Protein content of mouse amniotic fluid at embryonic day 11 (1 to 266 of 532)

Amniotic fluid was collected from mouse fetuses at embryonic day 11, an early stage before the fetal epidermis has stratified. The study asked whether amniotic fluid can promote keratinocyte differentiation, which can be followed by the activity of transglutaminases that cross-link the cornified envelope of skin cells.

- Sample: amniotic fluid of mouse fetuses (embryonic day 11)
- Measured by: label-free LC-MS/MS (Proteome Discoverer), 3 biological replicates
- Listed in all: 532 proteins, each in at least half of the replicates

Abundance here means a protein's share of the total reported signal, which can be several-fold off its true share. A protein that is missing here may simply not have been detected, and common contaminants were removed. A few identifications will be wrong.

Alpha-fetoprotein (Afp) [P02772]: 680000 ppm; Albumin (Alb) [P07724]: 73000 ppm; Apolipoprotein A-I (Apoa1) [Q00623]: 28000 ppm; Apolipoprotein A-IV (Apoa4) [P06728]: 20000 ppm; Serotransferrin (Tf) [Q921I1]: 20000 ppm; Hemoglobin subunit epsilon-Y2 (Hbb-y) [P02104]: 17000 ppm; Fibronectin (Fn1) [P11276]: 16000 ppm; Apolipoprotein B-100 (Apob) [E9Q414]: 14000 ppm; Hemoglobin subunit zeta (Hbz) [P06467]: 6700 ppm; Hemoglobin subunit alpha (Hba) [P01942]: 5500 ppm; Collagen alpha-1(I) chain (Col1a1) [P11087]: 4600 ppm; Insulin-like growth factor-binding protein 4 (Igfbp4) [P47879]: 4000 ppm; Gelsolin (Gsn) [P13020]: 3700 ppm; Hemoglobin subunit beta-1 (Hbb-b1) [P02088]: 3700 ppm; Hemoglobin subunit beta-H1 (Hbb-bh1) [P04444]: 3400 ppm; Apolipoprotein E (Apoe) [P08226]: 3200 ppm; Plasminogen (Plg) [P20918]: 3000 ppm.
Insulin-like growth factor-binding protein 2 (Igfbp2) [P47877]: 3000 ppm; Periostin (Postn) [Q62009]: 2600 ppm; Lumican (Lum) [P51885]: 2400 ppm; Basement membrane-specific heparan sulfate proteoglycan core protein (Hspg2) [Q05793]: 2200 ppm; Retinol-binding protein 4 (Rbp4) [Q00724]: 2200 ppm; Fibulin-1 (Fbln1) [Q08879]: 2100 ppm; Kininogen-1 (Kng1) [O08677]: 1900 ppm; Collagen alpha-1(III) chain (Col3a1) [P08121]: 1900 ppm; Fibrinogen alpha chain (Fga) [E9PV24]: 1900 ppm; Tenascin (Tnc) [Q80YX1]: 1800 ppm; Pigment epithelium-derived factor (Serpinf1) [P97298]: 1700 ppm; Follistatin-related protein 1 (Fstl1) [Q62356]: 1700 ppm; Fibrinogen beta chain (Fgb) [Q8K0E8]: 1600 ppm; Actin, cytoplasmic 1 (Actb) [P60710]: 1600 ppm; Collagen alpha-2(I) chain (Col1a2) [Q01149]: 1600 ppm; Alpha-1B-glycoprotein (A1bg) [Q19LI2]: 1500 ppm; Complement factor B (Cfb) [P04186]: 1500 ppm.
Cathepsin B (Ctsb) [P10605]: 1300 ppm; Nidogen-2 (Nid2) [O88322]: 1300 ppm; Hemopexin (Hpx) [Q91X72]: 1200 ppm; Cystatin-C (Cst3) [P21460]: 1200 ppm; Cadherin-5 (Cdh5) [P55284]: 1200 ppm; Fibrinogen gamma chain (Fgg) [Q8VCM7]: 1200 ppm; Cadherin-2 (Cdh2) [P15116]: 1100 ppm; Alpha-2-macroglobulin-P (A2m) [Q6GQT1]: 1000 ppm; Corticosteroid-binding globulin (Serpina6) [Q06770]: 980 ppm; Cadherin-11 (Cdh11) [P55288]: 960 ppm; Serine protease inhibitor Kazal-type 1 (Spink1) [P09036]: 950 ppm; Collagen alpha-1(V) chain (Col5a1) [O88207]: 920 ppm; Protein delta homolog 1 (Dlk1) [Q09163]: 920 ppm; Peroxidasin homolog (Pxdn) [Q3UQ28]: 920 ppm; Insulin-like growth factor 2 (Igf2) [P09535]: 910 ppm; Apolipoprotein A-II (Apoa2) [P09813]: 860 ppm; Alpha-2-antiplasmin (Serpinf2) [Q61247]: 820 ppm.
Inhibitor of carbonic anhydrase (Inhca) [Q9DBD0]: 810 ppm; Pregnancy zone protein (Pzp) [Q61838]: 790 ppm; Sulfhydryl oxidase 1 (Qsox1) [Q8BND5]: 710 ppm; Complement C3 (C3) [P01027]: 700 ppm; Ig gamma-3 chain C region (P03987): 700 ppm; Glutathione peroxidase 3 (Gpx3) [P46412]: 670 ppm; Prothrombin (F2) [P19221]: 640 ppm; Calsyntenin-1 (Clstn1) [Q9EPL2]: 630 ppm; Heat shock protein HSP 90-beta (Hsp90ab1) [P11499]: 620 ppm; Apolipoprotein M (Apom) [Q9Z1R3]: 610 ppm; Vitamin D-binding protein (Gc) [P21614]: 610 ppm; Clusterin (Clu) [Q06890]: 580 ppm; Protein AMBP (Ambp) [Q07456]: 560 ppm; Collagen alpha-1(XI) chain (Col11a1) [Q61245]: 550 ppm; Elongation factor 1-alpha 1 (Eef1a1) [P10126]: 550 ppm; Transforming growth factor-beta-induced protein ig-h3 (Tgfbi) [P82198]: 540 ppm; Alpha-2-HS-glycoprotein (Ahsg) [P29699]: 540 ppm.
Agrin (Agrn) [A2ASQ1]: 520 ppm; Heat shock cognate 71 kDa protein (Hspa8) [P63017]: 490 ppm; Complement factor I (Cfi) [Q61129]: 480 ppm; 72 kDa type IV collagenase (Mmp2) [P33434]: 460 ppm; Transcobalamin-2 (Tcn2) [O88968]: 460 ppm; Hemoglobin subunit beta-2 (Hbb-b2) [P02089]: 450 ppm; Peptidyl-prolyl cis-trans isomerase A (Ppia) [P17742]: 450 ppm; L-lactate dehydrogenase A chain (Ldha) [P06151]: 440 ppm; Alpha-enolase (Eno1) [P17182]: 430 ppm; Tubulin alpha-1B chain (Tuba1b) [P05213]: 420 ppm; Fibulin-2 (Fbln2) [P37889]: 390 ppm; Fibrillin-2 (Fbn2) [Q61555]: 390 ppm; Carboxylesterase 1C (Ces1c) [P23953]: 370 ppm; Nidogen-1 (Nid1) [P10493]: 360 ppm; Dystroglycan 1 (Dag1) [Q62165]: 350 ppm; Ig gamma-1 chain C region, membrane-bound form (Ighg1) [P01869]: 340 ppm; Thrombospondin-1 (Thbs1) [P35441]: 340 ppm.
Hyaluronan and proteoglycan link protein 1 (Hapln1) [Q9QUP5]: 330 ppm; Heparin cofactor 2 (Serpind1) [P49182]: 310 ppm; Secreted phosphoprotein 24 (Spp2) [Q8K1I3]: 310 ppm; Antithrombin-III (Serpinc1) [P32261]: 300 ppm; Transthyretin (Ttr) [P07309]: 300 ppm; Procollagen C-endopeptidase enhancer 1 (Pcolce) [Q61398]: 300 ppm; Laminin subunit beta-1 (Lamb1) [P02469]: 290 ppm; Out at first protein homolog (Oaf) [Q8QZR4]: 290 ppm; Elongation factor 2 (Eef2) [P58252]: 280 ppm; Cofilin-1 (Cfl1) [P18760]: 270 ppm; Inter-alpha-trypsin inhibitor heavy chain H2 (Itih2) [Q61703]: 270 ppm; Peptidyl-prolyl cis-trans isomerase C (Ppic) [P30412]: 270 ppm; Leukemia inhibitory factor receptor (Lifr) [P42703]: 260 ppm; Prosaposin (Psap) [Q61207]: 250 ppm; 14-3-3 protein zeta/delta (Ywhaz) [P63101]: 250 ppm; Pyruvate kinase PKM (Pkm) [P52480]: 250 ppm; SPARC-like protein 1 (Sparcl1) [P70663]: 250 ppm.
Nucleobindin-1 (Nucb1) [Q02819]: 250 ppm; SPARC (Sparc) [P07214]: 240 ppm; Alpha-1-antitrypsin 1-4 (Serpina1d) [Q00897]: 230 ppm; Sodium/potassium-transporting ATPase subunit gamma (Fxyd2) [Q04646]: 230 ppm; Microfibril-associated glycoprotein 4 (Mfap4) [Q9D1H9]: 230 ppm; Desmoglein-2 (Dsg2) [O55111]: 230 ppm; Versican core protein (Vcan) [Q62059]: 230 ppm; Cathepsin Z (Ctsz) [Q9WUU7]: 220 ppm; Glyceraldehyde-3-phosphate dehydrogenase (Gapdh) [P16858]: 220 ppm; Collagen alpha-1(XVIII) chain (Col18a1) [P39061]: 220 ppm; Fructose-bisphosphate aldolase A (Aldoa) [P05064]: 210 ppm; Serine protease inhibitor A3K (Serpina3k) [P07759]: 210 ppm; Factor VII-activating protease (Habp2) [Q8K0D2]: 210 ppm; Prothymosin alpha (Ptma) [P26350]: 200 ppm; Peroxiredoxin-2 (Prdx2) [Q61171]: 200 ppm; Protein kinase C-binding protein NELL2 (Nell2) [Q61220]: 190 ppm; Ceruloplasmin (Cp) [Q61147]: 190 ppm.
Profilin-1 (Pfn1) [P62962]: 190 ppm; Peroxiredoxin-1 (Prdx1) [P35700]: 190 ppm; Procathepsin L (Ctsl) [P06797]: 180 ppm; Beta-2-microglobulin (B2m) [P01887]: 180 ppm; Collagen alpha-1(XII) chain (Col12a1) [Q60847]: 180 ppm; Extracellular matrix protein 1 (Ecm1) [Q61508]: 170 ppm; Selenoprotein P (Selenop) [P70274]: 170 ppm; Plasma protease C1 inhibitor (Serping1) [P97290]: 170 ppm; Nucleoside diphosphate kinase A (Nme1) [P15532]: 150 ppm; 14-3-3 protein sigma (Sfn) [O70456]: 150 ppm; V-type proton ATPase subunit S1 (Atp6ap1) [Q9R1Q9]: 150 ppm; Laminin subunit gamma-1 (Lamc1) [P02468]: 150 ppm; Histone H4 (H4c1) [P62806]: 140 ppm; Myosin-9 (Myh9) [Q8VDD5]: 140 ppm; Tubulin beta-4B chain (Tubb4b) [P68372]: 140 ppm; Immunoglobulin kappa constant (Igkc) [P01837]: 140 ppm; Protein disulfide-isomerase A3 (Pdia3) [P27773]: 140 ppm.
Thioredoxin (Txn) [P10639]: 140 ppm; Triosephosphate isomerase (Tpi1) [P17751]: 140 ppm; Phospholipid transfer protein (Pltp) [P55065]: 140 ppm; Endoplasmic reticulum chaperone BiP (Hspa5) [P20029]: 130 ppm; 14-3-3 protein epsilon (Ywhae) [P62259]: 130 ppm; Angiotensinogen (Agt) [P11859]: 130 ppm; Dickkopf-related protein 3 (Dkk3) [Q9QUN9]: 130 ppm; Mannosyl-oligosaccharide 1,2-alpha-mannosidase IA (Man1a1) [P45700]: 130 ppm; Endosialin (Cd248) [Q91V98]: 130 ppm; Amyloid-beta precursor protein (App) [P12023]: 130 ppm; Golgi membrane protein 1 (Golm1) [Q91XA2]: 120 ppm; Protein disulfide-isomerase (P4hb) [P09103]: 120 ppm; Transgelin (Tagln) [P37804]: 120 ppm, found in 2 of 3; Afamin (Afm) [O89020]: 120 ppm; Bone morphogenetic protein 1 (Bmp1) [P98063]: 120 ppm; Cadherin-6 (Cdh6) [P97326]: 110 ppm; A disintegrin and metalloproteinase with thrombospondin motifs 1 (Adamts1) [P97857]: 110 ppm.
Phosphatidylethanolamine-binding protein 1 (Pebp1) [P70296]: 110 ppm; Inter alpha-trypsin inhibitor, heavy chain 4 (Itih4) [A6X935]: 110 ppm; Calmodulin (P62204): 110 ppm; WAP four-disulfide core domain protein 2 (Wfdc2) [Q9DAU7]: 110 ppm; Cadherin-3 (Cdh3) [P10287]: 110 ppm; Ezrin (Ezr) [P26040]: 110 ppm; Heat shock protein HSP 90-alpha (Hsp90aa1) [P07901]: 110 ppm; Serine protease HTRA1 (Htra1) [Q9R118]: 100 ppm; Transforming growth factor beta receptor type 3 (Tgfbr3) [O88393]: 100 ppm; EGF-containing fibulin-like extracellular matrix protein 2 (Efemp2) [Q9WVJ9]: 100 ppm; Latent-transforming growth factor beta-binding protein 1 (Ltbp1) [Q8CG19]: 99 ppm; Ephrin type-A receptor 4 (Epha4) [Q03137]: 97 ppm; EGF-containing fibulin-like extracellular matrix protein 1 (Efemp1) [Q8BPB5]: 96 ppm; Receptor-type tyrosine-protein phosphatase kappa (Ptprk) [P35822]: 94 ppm; Macrophage colony-stimulating factor 1 (Csf1) [P07141]: 93 ppm; Proprotein convertase subtilisin/kexin type 9 (Pcsk9) [Q80W65]: 93 ppm; Collagen alpha-1(VI) chain (Col6a1) [Q04857]: 91 ppm.
Pancreatic alpha-amylase 2a5 (Amy2a5) [P00688]: 90 ppm; Insulin-like growth factor-binding protein 3 (Igfbp3) [P47878]: 90 ppm; Beta-1,4-galactosyltransferase 1 (B4galt1) [P15535]: 89 ppm; Olfactomedin-like protein 3 (Olfml3) [Q8BK62]: 88 ppm; Collectin-12 (Colec12) [Q8K4Q8]: 87 ppm; Protocadherin-12 (Pcdh12) [O55134]: 87 ppm; 14-3-3 protein theta (Ywhaq) [P68254]: 86 ppm; Tropomyosin alpha-3 chain (Tpm3) [P21107]: 85 ppm; Receptor-type tyrosine-protein phosphatase F (Ptprf) [A2A8L5]: 85 ppm; Collagen alpha-2(V) chain (Col5a2) [Q3U962]: 85 ppm; Cadherin-1 (Cdh1) [P09803]: 84 ppm; Multiple inositol polyphosphate phosphatase 1 (Minpp1) [Q9Z2L6]: 84 ppm; Galectin-1 (Lgals1) [P16045]: 83 ppm; Metalloproteinase inhibitor 2 (Timp2) [P25785]: 83 ppm; Phosphoglycerate kinase 1 (Pgk1) [P09411]: 82 ppm; Myosin light polypeptide 6 (Myl6) [Q60605]: 81 ppm; Fatty acid-binding protein 5 (Fabp5) [Q05816]: 80 ppm.
Alpha-mannosidase 2 (Man2a1) [P27046]: 78 ppm; Metallothionein-2 (Mt2) [P02798]: 77 ppm; Peptidyl-prolyl cis-trans isomerase B (Ppib) [P24369]: 74 ppm; Destrin (Dstn) [Q9R0P5]: 73 ppm; Alpha-1-antitrypsin 1-2 (Serpina1b) [P22599]: 72 ppm; Microfibrillar-associated protein 2 (Mfap2) [P55002]: 72 ppm; Haptoglobin (Hp) [Q61646]: 69 ppm; Phosphoglycerate mutase 1 (Pgam1) [Q9DBJ1]: 69 ppm; Rab GDP dissociation inhibitor beta (Gdi2) [Q61598]: 68 ppm; Vitamin K-dependent protein S (Pros1) [Q08761]: 68 ppm; Cathepsin D (Ctsd) [P18242]: 68 ppm; Insulin-like growth factor-binding protein 5 (Igfbp5) [Q07079]: 67 ppm; Autotaxin (Enpp2) [Q9R1E6]: 65 ppm; Rho GDP-dissociation inhibitor 1 (Arhgdia) [Q99PT1]: 64 ppm; Ribonuclease inhibitor (Rnh1) [Q91VI7]: 64 ppm; Histone H2B type 1-F/J/L (H2bc7) [P10853]: 64 ppm; Insulin-like growth factor-binding protein-like 1 (Igfbpl1) [Q80W15]: 63 ppm.
Coagulation factor X (F10) [O88947]: 63 ppm; Protein HEG homolog 1 (Heg1) [E9Q7X6]: 59 ppm; Superoxide dismutase [Cu-Zn] (Sod1) [P08228]: 59 ppm; Calumenin (Calu) [O35887]: 59 ppm; Complement C4-B (C4b) [P01029]: 58 ppm; Protein FAM3C (Fam3c) [Q91VU0]: 54 ppm; Immunoglobulin heavy constant gamma 2B (Ighg2b) [P01867]: 54 ppm; Protein S100-G (S100g) [P97816]: 53 ppm; Metallothionein-1 (Mt1) [P02802]: 53 ppm; Endoplasmin (Hsp90b1) [P08113]: 52 ppm; Large ribosomal subunit protein P2 (Rplp2) [P99027]: 52 ppm; GTP-binding nuclear protein Ran (Ran) [P62827]: 51 ppm; Cadherin-15 (Cdh15) [P33146]: 51 ppm; Beta-1,3-N-acetylglucosaminyltransferase lunatic fringe (Lfng) [O09010]: 51 ppm; Translationally-controlled tumor protein (Tpt1) [P63028]: 51 ppm; Tyrosine-protein kinase receptor Tie-1 (Tie1) [Q06806]: 49 ppm; Thrombospondin-4 (Thbs4) [Q9Z1T2]: 49 ppm.
Immunoglobulin superfamily DCC subclass member 3 (Igdcc3) [Q8BQC3]: 49 ppm; Glypican-4 (Gpc4) [P51655]: 49 ppm; histone H2A type 1 (P22752): 48 ppm; Tropomyosin alpha-4 chain (Tpm4) [Q6IRU2]: 47 ppm; Carboxypeptidase A2 (Cpa2) [Q504N0]: 47 ppm; Exostosin-2 (Ext2) [P70428]: 46 ppm; Beta-2-glycoprotein 1 (Apoh) [Q01339]: 46 ppm; Vesicular integral-membrane protein VIP36 (Lman2) [Q9DBH5]: 45 ppm; Ubiquitin-ribosomal protein eS31 fusion protein (Rps27a) [P62983]: 45 ppm; Heat shock protein beta-1 (Hspb1) [P14602]: 45 ppm; Desmocollin-2 (Dsc2) [P55292]: 45 ppm; Progranulin (Grn) [P28798]: 45 ppm; Extracellular tyrosine-protein kinase PKDCC (Pkdcc) [Q5RJI4]: 43 ppm; Secretogranin-3 (Scg3) [P47867]: 43 ppm; Ganglioside GM2 activator (Gm2a) [Q60648]: 43 ppm; Inactive serine protease 35 (Prss35) [Q8C0F9]: 43 ppm; Kallikrein-8 (Klk8) [Q61955]: 42 ppm.
Latent-transforming growth factor beta-binding protein 4 (Ltbp4) [Q8K4G1]: 42 ppm; Alpha-1-acid glycoprotein 1 (Orm1) [Q60590]: 41 ppm; Lymphatic vessel endothelial hyaluronic acid receptor 1 (Lyve1) [Q8BHC0]: 40 ppm; Cation-independent mannose-6-phosphate receptor (Igf2r) [Q07113]: 40 ppm; Cyclic AMP-dependent transcription factor ATF-6 beta (Atf6b) [O35451]: 40 ppm; Procollagen-lysine,2-oxoglutarate 5-dioxygenase 1 (Plod1) [Q9R0E2]: 40 ppm; Procollagen-lysine,2-oxoglutarate 5-dioxygenase 2 (Plod2) [Q9R0B9]: 40 ppm; Complement component C9 (C9) [P06683]: 40 ppm; Histidine-rich glycoprotein (Hrg) [Q9ESB3]: 40 ppm; Glypican-1 (Gpc1) [Q9QZF2]: 39 ppm; Nucleoside diphosphate kinase B (Nme2) [Q01768]: 39 ppm; Eukaryotic translation initiation factor 5A-1 (Eif5a) [P63242]: 39 ppm; Small ribosomal subunit protein uS2 (Rpsa) [P14206]: 38 ppm; Insulin-like growth factor-binding protein complex acid labile subunit (Igfals) [P70389]: 38 ppm; Platelet-activating factor acetylhydrolase IB subunit beta (Pafah1b1) [P63005]: 38 ppm; Large ribosomal subunit protein uL10 (Rplp0) [P14869]: 37 ppm; Myosin-11 (Myh11) [O08638]: 37 ppm, found in 2 of 3.
14-3-3 protein beta/alpha (Ywhab) [Q9CQV8]: 37 ppm; Creatine kinase B-type (Ckb) [Q04447]: 37 ppm; Inactive tyrosine-protein kinase 7 (Ptk7) [Q8BKG3]: 37 ppm; Alpha-2-macroglobulin-like protein 1 (A2ml1) [Q3UU35]: 36 ppm; Contactin-2 (Cntn2) [Q61330]: 36 ppm; Nectin-2 (Nectin2) [P32507]: 36 ppm; Biotinidase (Btd) [Q8CIF4]: 35 ppm; Vascular cell adhesion protein 1 (Vcam1) [P29533]: 35 ppm; 14-3-3 protein gamma (Ywhag) [P61982]: 35 ppm; Myosin regulatory light chain 12B (Myl12b) [Q3THE2]: 35 ppm; Mannose-binding protein C (Mbl2) [P41317]: 35 ppm.

Alpha-fetoprotein dominates, followed by albumin, apolipoproteins and transferrin, the fetal serum proteins that usually make up most of amniotic fluid protein. The globins present are largely the embryonic forms (epsilon-Y2, zeta, beta-H1) made by primitive yolk-sac-derived red cells, and any blood drawn during collection adds to them. Extracellular matrix proteins such as fibronectin, collagens, periostin and lumican are also prominent.